== VARS2 – valyl-tRNA synthetase 2, mitochondrial, Equus caballus ==

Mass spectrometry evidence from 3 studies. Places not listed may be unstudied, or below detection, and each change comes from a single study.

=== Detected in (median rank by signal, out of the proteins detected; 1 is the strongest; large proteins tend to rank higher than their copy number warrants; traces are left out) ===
- left atrium | #1800 of 3100 (3 studies, 1600 to 2800)
- left ventricle | #2100 of 3600 (2 studies, 1500 to 2600)
- right atrium | #2300 of 3900 (2 studies, 1700 to 2900)
- right ventricle | #2600 of 4600 (1 study)